Proteins co-immunoprecipitated with Yap from mouse heart

Yap was pulled down with an anti-Yap antibody from mouse heart lysates and compared with pull-downs using a non-specific IgG. Yap is the transcriptional co-activator of the Hippo pathway and promotes cardiomyocyte proliferation. The study examines how it interacts with ErbB2 signalling in mice in which an activated form of ErbB2 can be switched on in cardiomyocytes to drive heart regeneration.

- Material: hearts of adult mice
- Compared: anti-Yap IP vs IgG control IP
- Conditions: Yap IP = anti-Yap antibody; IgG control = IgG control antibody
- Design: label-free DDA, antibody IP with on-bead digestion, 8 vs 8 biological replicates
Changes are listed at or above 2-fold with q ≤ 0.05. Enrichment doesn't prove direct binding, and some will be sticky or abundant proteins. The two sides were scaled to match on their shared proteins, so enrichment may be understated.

Of 328 proteins tested, 26 were enriched.

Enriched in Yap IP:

| symbol | protein name | fold | q |
| --- | --- | --- | --- |
| Chchd3 | MICOS complex subunit Mic19 | 13× | 9e-05 |
| Samm50 | Sorting and assembly machinery component 50 homolog | 9.1× | 0.0002 |
| Top2b | DNA topoisomerase 2-beta | 7.8× | 0.05 |
| Mtx2 | Metaxin-2 | 6.8× | 0.0009 |
| Sun2 | SUN domain-containing protein 2 | 6.4× | 0.001 |
| Lmnb2 | Lamin-B2 | 4.1× | 0.0007 |
| Ryr2 | Ryanodine receptor 2 | 4.1× | 0.0007 |
| Immt | MICOS complex subunit Mic60 | 3.8× | 9e-05 |
| Serpinh1 | Serpin H1 | 3.4× | 0.008 |
| H2az2/H2az1 | Histone H2A.V | 2.9× | 0.02 |
| Postn | Periostin | 2.9× | 0.009 |
| Speg | Striated muscle-specific serine/threonine-protein kinase | 2.9× | 0.01 |
| Lamb2 | Laminin subunit beta-2 | 2.7× | 0.03 |
| Lmna | Prelamin-A/C | 2.6× | 0.0007 |
| Vdac3 | Non-selective voltage-gated ion channel VDAC3 | 2.6× | 0.002 |
| Vdac2 | Non-selective voltage-gated ion channel VDAC2 | 2.4× | 0.0007 |
| Apool | MICOS complex subunit Mic27 | 2.3× | 0.03 |
| Lmnb1 | Lamin-B1 | 2.3× | 0.0007 |
| Hnrnpa3 | Heterogeneous nuclear ribonucleoprotein A3 | 2.2× | 0.001 |
| Hist1h2ap/Hist1h2ao/Hist1h2an/… | Histone H2A type 1-P | 2.2× | 0.002 |
| Col15a1 | Collagen alpha-1(XV) chain | 2.1× | 0.009 |

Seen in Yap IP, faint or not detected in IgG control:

| gene | name | replicates detected |
| --- | --- | --- |
| Yap1 | Transcriptional coactivator YAP1 | 8/8 |
| Nt5c1a | Cytosolic 5'-nucleotidase 1A | 7/8 |
| Mecp2 | Methyl-CpG-binding protein 2 | 8/8 |
| Aifm1 | Apoptosis-inducing factor 1, mitochondrial | 8/8 |
| Perm1 | PGC-1 and ERR-induced regulator in muscle protein 1 | 8/8 |

Yap1 was detected only with the Yap antibody, and the enriched partners include the nuclear envelope proteins Sun2 and lamins A/C, B1 and B2. Components of the mitochondrial MICOS and outer-membrane sorting machinery (Chchd3, Immt, Apool, Samm50, Mtx2) are also strongly enriched. Heart muscle is packed with mitochondria, so these may partly reflect non-specific carry-over rather than direct binding.